== GAPC1, Glyceraldehyde-3-phosphate dehydrogenase 1, cytosolic, Oryza sativa ==

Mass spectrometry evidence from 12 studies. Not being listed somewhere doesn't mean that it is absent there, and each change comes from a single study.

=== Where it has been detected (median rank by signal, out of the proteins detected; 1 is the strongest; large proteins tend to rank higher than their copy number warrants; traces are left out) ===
• shoot (Oryza sativa with Rhizoctonia solani) | #6 of 4300 (1 study)
• shoot | #8 of 4300 (1 study)
• leaf (Oryza sativa with Magnaporthe oryzae) | #33 of 2300 (1 study)
• seed | #83 of 6000 (1 study)
• leaf (Oryza sativa with Schizotetranychus oryzae) | #25 of 510 (1 study)
• leaf | #88 of 4500 (8 studies, middle half 56 to 230)
• seedling | #97 of 4200 (1 study)
• anther | #140 of 1700 (1 study)
• cultured cells | #290 of 1900 (1 study)

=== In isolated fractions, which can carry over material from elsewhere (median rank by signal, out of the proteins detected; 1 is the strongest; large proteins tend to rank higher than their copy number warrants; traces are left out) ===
• shoot, extracellular vesicles | #36 of 3900 (1 study)
• shoot, extracellular vesicles (Oryza sativa with Rhizoctonia solani) | #59 of 3300 (1 study)

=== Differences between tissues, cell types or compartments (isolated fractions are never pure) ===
• seed vs leaf — Oryza sativa — 1.6× higher (n=3)